**I79_003155, Coatomer subunit gamma in Cricetulus griseus**

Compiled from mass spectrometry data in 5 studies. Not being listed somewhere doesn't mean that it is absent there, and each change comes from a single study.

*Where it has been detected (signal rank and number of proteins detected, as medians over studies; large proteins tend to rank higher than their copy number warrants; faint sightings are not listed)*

CHO-K1GS cells: rank 630 of 4700 (1 study)
CHO-K1 cells: rank 730 of 3700 (4 studies, 550 to 810)
CHO cells: rank 730 of 1200 (1 study)